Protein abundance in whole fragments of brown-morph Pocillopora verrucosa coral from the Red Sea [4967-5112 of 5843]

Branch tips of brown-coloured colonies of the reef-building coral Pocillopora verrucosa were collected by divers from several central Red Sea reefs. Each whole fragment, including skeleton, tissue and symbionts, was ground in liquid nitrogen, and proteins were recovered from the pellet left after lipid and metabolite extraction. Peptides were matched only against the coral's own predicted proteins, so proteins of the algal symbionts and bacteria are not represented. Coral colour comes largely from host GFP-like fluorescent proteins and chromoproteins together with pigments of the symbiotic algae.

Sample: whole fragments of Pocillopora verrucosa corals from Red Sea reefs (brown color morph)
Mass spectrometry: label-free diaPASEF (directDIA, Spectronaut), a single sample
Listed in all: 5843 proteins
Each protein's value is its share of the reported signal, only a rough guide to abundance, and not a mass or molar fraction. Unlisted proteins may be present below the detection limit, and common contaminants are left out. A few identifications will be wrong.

Pver_g6036.t1 (Endosome-associated-trafficking regulator 1 (Serologically defined colon cancer antigen 3 homolog))  20 ppm
Pver_g87.t1 (Uncharacterized protein)  20 ppm
Pver_g8587.t1 (Vitamin K epoxide reductase complex subunit 1 (EC 1.17.4.4) (Vitamin K1 2,3-epoxide reductase subunit 1))  20 ppm
Pver_g16942.t2 (Inactive tyrosine-protein kinase PEAK1 (Pseudopodium-enriched atypical kinase 1) (Sugen kinase 269) (Tyrosine-protein kinase SgK269))  20 ppm
Pver_g23186.t1 (Ferrochelatase, mitochondrial (EC 4.99.1.1) (Heme synthase) (Protoheme ferro-lyase))  20 ppm
Pver_g2522.t1 (Uncharacterized protein)  20 ppm
Pver_g4690.t1  20 ppm
Pver_g11921.t1 (Low-density lipoprotein receptor-related protein 6 (LRP-6))  20 ppm
Pver_g15194.t1 (Uncharacterized protein)  20 ppm
Pver_g23092.t1 (Nucleoporin p58/p45 (58 kDa nucleoporin) (Nucleoporin-like protein 1))  20 ppm
Pver_g11531.t1 (Xanthine dehydrogenase/oxidase)  20 ppm
Pver_g1461.t1 (Protein turtle homolog A (Immunoglobulin superfamily member 9A) (IgSF9A))  20 ppm
Pver_g7358.t1 (Neoverrucotoxin subunit alpha (NeoVTX subunit alpha))  20 ppm
Pver_g2064.t1 (Pre-rRNA-processing protein TSR1 homolog)  20 ppm
Pver_g5724.t1  20 ppm
Pver_g2878.t1 (Cytochrome P450 3A16 (EC 1.14.14.1) (CYPIIIA16))  20 ppm
Pver_g22988.t1 (Nucleolar RNA helicase 2-A (EC 3.6.4.13) (DEAD box protein 21-A) (Gu-alpha-A) (Nucleolar RNA helicase Gu-A) (xGu-1) (Nucleolar RNA helicase II-A) (RH II/Gu-A))  20 ppm
Pver_g4966.t1 (Zinc finger protein 830 (Coiled-coil domain-containing protein 16) (Ovus mutant candidate gene 1 protein))  19 ppm
Pver_g8528.t1 (Rho guanine nucleotide exchange factor 17 (164 kDa Rho-specific guanine-nucleotide exchange factor) (p164-RhoGEF) (p164RhoGEF) (Tumor endothelial marker 4))  19 ppm
Pver_g10157.t1 (Uncharacterized protein)  19 ppm
Pver_g26544.t1 (Cytochrome P450 3A2 (EC 1.14.14.1) (CYPIIIA2) (Cytochrome P450-PCN2) (Cytochrome P450/6-beta-A) (Testosterone 6-beta-hydroxylase))  19 ppm
Pver_g26185.t1 (Protein phosphatase 1J (EC 3.1.3.16) (Protein phosphatase 2C isoform zeta) (PP2C-zeta))  19 ppm
Pver_g5408.t1 (Uncharacterized protein)  19 ppm
Pver_g9580.t2 (A disintegrin and metalloproteinase with thrombospondin motifs 16 (ADAM-TS 16) (ADAM-TS16) (ADAMTS-16) (EC 3.4.24.-))  19 ppm
Pver_g3985.t1 (Sorting nexin-7)  19 ppm
Pver_g11186.t1 (Putative RNA-directed DNA polymerase from transposon X-element)  19 ppm
Pver_g2723.t1 (Neurogenic locus notch homolog protein 2 (Notch 2))  19 ppm
Pver_g1236.t1 (Nuclear export mediator factor NEMF (Antigen NY-CO-1) (Serologically defined colon cancer antigen 1))  19 ppm
Pver_g15275.t1 (R3H domain-containing protein 2)  19 ppm
Pver_g13855.t1 (Uncharacterized protein)  19 ppm
Pver_g17861.t1 (Dynamin-binding protein (Scaffold protein Tuba))  19 ppm
Pver_g316.t1  19 ppm
Pver_g11092.t1 (UPF0764 protein C16orf89)  19 ppm
Pver_g23346.t2 (Tyrosine-protein phosphatase Lar (EC 3.1.3.48) (Protein-tyrosine-phosphate phosphohydrolase) (dLAR))  19 ppm
Pver_g15803.t1 (Signal recognition particle 54 kDa protein (SRP54))  19 ppm
Pver_g4131.t2 (DBH-like monooxygenase protein 1 (EC 1.14.17.-) (DBH-related protein) (Monooxygenase X))  19 ppm
Pver_g11195.t1 (Sorting nexin-16)  19 ppm
Pver_g3594.t1 (Ribonucleoside-diphosphate reductase (EC 1.17.4.1))  19 ppm
Pver_g16100.t1 (Down syndrome cell adhesion molecule (CHD2))  19 ppm
Pver_g18342.t1  19 ppm
Pver_g3803.t1 (Protein mono-ADP-ribosyltransferase PARP15 (EC 2.4.2.-) (ADP-ribosyltransferase diphtheria toxin-like 7) (ARTD7) (B-aggressive lymphoma protein 3) (Poly)  19 ppm
Pver_g1302.t1 (Coiled-coil domain-containing protein 61)  19 ppm
Pver_g14307.t1 (FAS-associated factor 2 (Protein ETEA) (UBX domain-containing protein 3B) (UBX domain-containing protein 8))  19 ppm
Pver_g16442.t1 (Uncharacterized oxidoreductase MSMEG_2408/MSMEI_2347 (EC 1.-.-.-))  19 ppm
Pver_g1265.t1 (Radial spoke head protein 3 homolog (A-kinase anchor protein RSPH3) (Radial spoke head-like protein 2))  19 ppm
Pver_g5437.t1 (Protein cup (Oskar ribonucleoprotein complex 147 kDa subunit))  19 ppm
Pver_g12557.t1 (R3H domain-containing protein)  19 ppm
Pver_g7090.t2 (CCR4-NOT transcription complex subunit 10)  19 ppm
Pver_g7009.t1 (Uncharacterized protein)  19 ppm
Pver_g8876.t2 (Receptor-binding cancer antigen expressed on SiSo cells (Cancer-associated surface antigen RCAS1) (Estrogen receptor-binding fragment-associated gene 9 protein))  19 ppm
Pver_g8386.t1 (Translocation protein SEC63 homolog)  19 ppm
Pver_g14351.t1 (THO complex subunit 5 homolog)  19 ppm
Pver_g14069.t1  19 ppm
Pver_g592.t1 (Multiple epidermal growth factor-like domains protein 6 (Multiple EGF-like domains protein 6) (Epidermal growth factor-like protein 3) (EGF-like protein 3))  19 ppm
Pver_g12867.t1 (Lysine-rich nucleolar protein 1 (Protein FAM191A) (Testis-specific gene 118 protein))  19 ppm
Pver_g2070.t1 (ORC ubiquitin ligase 1 (OBI1) (EC 2.3.2.27) (RING finger protein 219))  19 ppm
Pver_g5775.t1 (2-aminomuconic semialdehyde dehydrogenase (EC 1.2.1.32) (Aldehyde dehydrogenase family 8 member A1))  19 ppm
Pver_g8186.t1 (Adhesion G protein-coupled receptor L3 (Latrophilin-3))  19 ppm
Pver_g243.t1 (Polycomb protein Asx (Additional sex combs))  19 ppm
Pver_g841.t1 (Calcium homeostasis endoplasmic reticulum protein (SR-related CTD-associated factor 6))  19 ppm
Pver_g614.t1 (Nucleoporin Nup37 (Nup107-160 subcomplex subunit Nup37))  19 ppm
Pver_g5608.t1 (E3 ubiquitin-protein ligase KCMF1 (EC 2.3.2.27) (RING-type E3 ubiquitin transferase KCMF1))  19 ppm
Pver_g26323.t1 (Protein vav)  19 ppm
Pver_g5730.t1 (Vesicle-associated membrane protein 7 (VAMP-7) (Synaptobrevin-like protein 1))  19 ppm
Pver_g1176.t1 (Ectonucleotide pyrophosphatase/phosphodiesterase family member 5 (E-NPP 5) (NPP-5) (EC 3.1.-.-))  19 ppm
Pver_g5014.t1 (Protein FAM135A)  19 ppm
Pver_g7335.t1 (Bardet-Biedl syndrome 7 protein homolog (BBS2-like protein 1))  19 ppm
Pver_g6484.t1 (BET1 homolog (mBET1) (Golgi vesicular membrane-trafficking protein p18))  19 ppm
Pver_g16749.t3 (Coadhesin)  19 ppm
Pver_g12894.t1 (Myosin-VIIa (DmVIIa) (Protein crinkled))  19 ppm
Pver_g4921.t1 (SLAIN motif-containing protein-like)  19 ppm
Pver_g13341.t1_g13343.t1 (Usherin (Usher syndrome type IIa protein) (Usher syndrome type-2A protein))  19 ppm
Pver_g4906.t1 (Nuclear pore complex protein Nup54 (54 kDa nucleoporin) (Nucleoporin Nup54))  19 ppm
Pver_g2728.t2  19 ppm
Pver_g17753.t1 (Protein O-glucosyltransferase 2 (EC 2.4.1.-) (KDEL motif-containing protein 1) (Protein O-xylosyltransferase POGLUT2) (EC 2.4.2.26))  19 ppm
Pver_g2805.t1 (Ragulator complex protein LAMTOR2 (Late endosomal/lysosomal adaptor and MAPK and MTOR activator 2))  19 ppm
Pver_g26049.t1 (Putative diacyglycerol O-acyltransferase MT1809 (EC 2.3.1.20) (Putative triacylglycerol synthase MT1809))  19 ppm
Pver_g23121.t1 (Enoyl-CoA hydratase, mitochondrial (EC 4.2.1.17) (Enoyl-CoA hydratase 1) (Short-chain enoyl-CoA hydratase) (SCEH))  19 ppm
Pver_g22764.t3 (Methionine synthase (EC 2.1.1.-) (Homocysteine methyltransferase))  19 ppm
Pver_g974.t1 (Plasma membrane calcium-transporting ATPase 3 (PMCA3) (EC 7.2.2.10) (Plasma membrane calcium ATPase isoform 3) (Plasma membrane calcium pump isoform 3))  19 ppm
Pver_g5350.t1 (Docking protein 5 (Downstream of tyrosine kinase 5) (Insulin receptor substrate 6) (IRS-6) (IRS6))  19 ppm
Pver_g12964.t1 (Uncharacterized protein)  19 ppm
Pver_g14880.t1 (Peptidyl-prolyl cis-trans isomerase FKBP14 (PPIase FKBP14) (EC 5.2.1.8) (FK506-binding protein 14) (FKBP-14) (Rotamase))  19 ppm
Pver_g22886.t1 (Ganglioside-induced differentiation-associated protein 2)  19 ppm
Pver_g25619.t2 (Tolloid-like protein 2 (EC 3.4.24.-))  19 ppm
Pver_g26381.t1 (Ultraviolet-B receptor UVR8 (Protein UV-B RESISTANCE 8) (RCC1 domain-containing protein UVR8))  19 ppm
Pver_g18028.t2  19 ppm
Pver_g17788.t1 (TNF receptor-associated factor 3 (EC 2.3.2.27) (CD40 receptor-associated factor 1) (CRAF1) (RING-type E3 ubiquitin transferase TRAF3) (TRAFAMN))  19 ppm
Pver_g13619.t1  19 ppm
Pver_g2409.t1 (Ubiquitin carboxyl-terminal hydrolase 16 (EC 3.4.19.12) (Deubiquitinating enzyme 16) (Ubiquitin thioesterase 16) (Ubiquitin-specific-processing protease 16))  19 ppm
Pver_g4351.t1 (Coiled-coil domain-containing protein 186 (Oocyte-testis gene 1 protein))  19 ppm
Pver_g2474.t1 (Fibroblast growth factor 7 (FGF-7) (Heparin-binding growth factor 7) (HBGF-7) (Keratinocyte growth factor))  19 ppm
Pver_g26246.t1 (Uncharacterized protein)  19 ppm
Pver_g15195.t1 (Vitamin K-dependent protein S)  19 ppm
Pver_g3906.t1 (Splicing factor 3A subunit 3 (SF3a60) (Spliceosome-associated protein 61) (SAP 61))  19 ppm
Pver_g1452.t2 (Glypican-5)  19 ppm
Pver_g9876.t1 (Collagen alpha-2(I) chain (Alpha-2 type I collagen))  19 ppm
Pver_g12421.t1  19 ppm
Pver_g19231.t1 (Afadin- and alpha-actinin-binding protein B (ADIP-B) (Afadin DIL domain-interacting protein B) (SSX2-interacting protein B))  19 ppm
Pver_g6503.t1 (Elongation factor Ts, mitochondrial (EF-Ts) (EF-TsMt))  18 ppm
Pver_g5109.t1 (Endothelin-converting enzyme 1 (ECE-1) (EC 3.4.24.71))  18 ppm
Pver_g13901.t1 (Meckelin (Meckel syndrome type 3 protein) (Transmembrane protein 67))  18 ppm
Pver_g10977.t1 (Uncharacterized protein)  18 ppm
Pver_g16304.t1 (Cleavage and polyadenylation specificity factor subunit 5 (Nudix hydrolase 21))  18 ppm
Pver_g17375.t1 (Ribulose-phosphate 3-epimerase (EC 5.1.3.1) (Ribulose-5-phosphate-epimerase))  18 ppm
Pver_g12989.t1 (Adhesion G-protein coupled receptor G4 (G-protein coupled receptor 112))  18 ppm
Pver_g17962.t1 (Small nuclear ribonucleoprotein F (snRNP-F) (Sm protein F) (Sm-F) (SmF))  18 ppm
Pver_g17259.t2 (U2 small nuclear ribonucleoprotein A' (U2 snRNP A'))  18 ppm
Pver_g2658.t1 (Peptidyl-prolyl cis-trans isomerase-like 3 (PPIase) (EC 5.2.1.8) (Cyclophilin-like protein PPIL3) (Rotamase PPIL3))  18 ppm
Pver_g9814.t1 (UPF0687 protein C20orf27)  18 ppm
Pver_g2900.t1 (Cartilage oligomeric matrix protein (COMP))  18 ppm
Pver_g25694.t1 (Terminal uridylyltransferase 7 (TUTase 7) (EC 2.7.7.52) (Zinc finger CCHC domain-containing protein 6))  18 ppm
Pver_g8949.t1  18 ppm
Pver_g16339.t1 (RNA 3'-terminal phosphate cyclase (RNA cyclase) (RNA-3'-phosphate cyclase) (EC 6.5.1.4) (RNA terminal phosphate cyclase domain-containing protein 1))  18 ppm
Pver_g2524.t1 (Endothelin-converting enzyme 1 (ECE-1) (EC 3.4.24.71))  18 ppm
Pver_g4329.t2 (Receptor-type tyrosine-protein phosphatase F (EC 3.1.3.48))  18 ppm
Pver_g7050.t1 (Ribonuclease ZC3H12A (EC 3.1.-.-) (Zinc finger CCCH domain-containing protein 12A))  18 ppm
Pver_g2246.t1 (THAP domain-containing protein 4)  18 ppm
Pver_g13151.t1 (ATP-dependent Clp protease ATP-binding subunit clpX-like, mitochondrial)  18 ppm
Pver_g15763.t1 (Uncharacterized protein)  18 ppm
Pver_g17588.t1 (Allantoinase, mitochondrial (EC 3.5.2.5))  18 ppm
Pver_g165.t1 (Uncharacterized protein)  18 ppm
Pver_g17470.t1 (Uncharacterized protein)  18 ppm
Pver_g22803.t1 (Menin)  18 ppm
Pver_g18184.t1  18 ppm
Pver_g767.t1 (Spondin-1 (F-spondin))  18 ppm
Pver_g15457.t1 (Coiled-coil domain-containing protein 171)  18 ppm
Pver_g10808.t1 (DnaJ homolog subfamily C member 17)  18 ppm
Pver_g9728.t2 (Aldose 1-epimerase (EC 5.1.3.3) (Galactose mutarotase))  18 ppm
Pver_g4515.t1 (Apoptosis regulator BAX)  18 ppm
Pver_g4611.t1  18 ppm
Pver_g10451.t1 (Huntingtin-interacting protein K (Huntingtin yeast partner K))  18 ppm
Pver_g2890.t1  18 ppm
Pver_g13625.t1 (Short transient receptor potential channel 5 (TrpC5) (Transient receptor protein 5) (TRP-5) (hTRP-5) (hTRP5))  18 ppm
Pver_g12659.t1 (Tumor necrosis factor receptor superfamily member 6)  18 ppm
Pver_g4523.t1 (Acyl-CoA synthetase short-chain family member 3, mitochondrial (EC 6.2.1.1) (Acetate--CoA ligase 3) (Propionate--CoA ligase) (EC 6.2.1.17))  18 ppm
Pver_g4601.t1 (Cubilin (460 kDa receptor) (Glycoprotein 280) (gp280) (Intrinsic factor-cobalamin receptor) (Intrinsic factor-vitamin B12 receptor))  18 ppm
Pver_g3667.t1 (Limbin (Ellis-van Creveld syndrome protein 2) (EVC2))  18 ppm
Pver_g11028.t2  18 ppm
Pver_g6726.t1 (Beta-catenin-like protein 1 (Nuclear-associated protein) (NAP))  18 ppm
Pver_g18082.t2 (Mitochondrial-processing peptidase subunit alpha (Alpha-MPP) (Inactive zinc metalloprotease alpha) (P-55))  18 ppm
Pver_g5541.t3  18 ppm
Pver_g11637.t1 (Putative protein disulfide-isomerase C1F5.02 (EC 5.3.4.1))  18 ppm
Pver_g25615.t2  18 ppm
Pver_g9581.t1 (A disintegrin and metalloproteinase with thrombospondin motifs 12 (ADAM-TS 12) (ADAM-TS12) (ADAMTS-12) (EC 3.4.24.-))  18 ppm
Pver_g6305.t1 (Uncharacterized protein)  18 ppm